BMP 22:5_22:6

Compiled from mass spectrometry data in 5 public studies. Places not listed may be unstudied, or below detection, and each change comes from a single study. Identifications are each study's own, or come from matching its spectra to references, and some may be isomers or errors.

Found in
  HT-1080 cells (Homo sapiens) | 1 study
  adrenal gland (Mus musculus) | 1 study
  small intestine (Mus musculus) | 1 study
  testis (Mus musculus) | 1 study
  ear skin (Mus musculus) | 1 study
  liver (Mus musculus) | 1 study
  liver tumor (Mus musculus) | 1 study
  mPDAC1 cells (Mus musculus) | 1 study
  pancreatic cancer cells (Mus musculus) | 1 study

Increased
  ear skin of mice at 10 weeks of age | Spade vs wild type at 10 weeks | 5.2-fold (n=3)

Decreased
  mouse pancreatic ductal adenocarcinoma mPDAC1 cells cultured in tumor interstitial fluid medium (TIFM) | alpha-eleostearic acid (50 uM, 24 h) vs vehicle, in TIFM | 1.8-fold (n=3)
  testis of 8-10 week old male C57BL/6J mice | Fads2 knockout vs wild type | 49-fold (n=3)